# Homo sapiens IQCD Dynein regulatory complex protein 10

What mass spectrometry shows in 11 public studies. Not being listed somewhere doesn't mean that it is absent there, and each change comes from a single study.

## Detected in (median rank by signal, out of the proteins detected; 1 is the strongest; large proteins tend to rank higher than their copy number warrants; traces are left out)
bronchoalveolar lavage fluid | rank 1400 of 4600 (1 study)
sperm | rank 1500 of 4500 (6 studies, 930 to 2600)
tumor | rank 4200 of 6200 (1 study)

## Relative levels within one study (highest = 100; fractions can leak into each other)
HCC1599 cells 100, SUM185PE cells 85, BT-549 cells 64, MDA-MB-468 cells 60, down to HCC2157 cells 39

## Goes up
human HEK293T cells; miR-34a vs negative control siRNA: 1.5x (n=5)
human HEK293T cells; abasic-modified miR-34a vs negative control siRNA: 1.4x (n=5)

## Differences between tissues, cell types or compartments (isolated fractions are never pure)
laser-microdissected epithelial cells from human fallopian tube lesions and high-grade serous carcinoma; FOXJ1-positive vs FOXJ1-negative epithelium: 3.8x higher (n=25)